**Dishevelled, dsh homolog 2 (Drosophila) (dvl2), Danio rerio [Q803Q5]**

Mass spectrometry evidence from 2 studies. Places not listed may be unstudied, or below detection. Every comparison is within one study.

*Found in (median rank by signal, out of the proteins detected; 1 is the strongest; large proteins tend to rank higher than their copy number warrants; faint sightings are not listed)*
- atrium  no. 3700 of 5300 (1 study)

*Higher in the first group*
- zebrafish PAC2 embryonic cell line cultured cells | day 28 (late stationary phase) vs day 4 (early exponential phase) | 1.7-fold (n=3)
- zebrafish PAC2 embryonic cell line cultured cells | day 18 (early stationary phase) vs day 7 (mid-exponential phase) | 1.5-fold (n=3)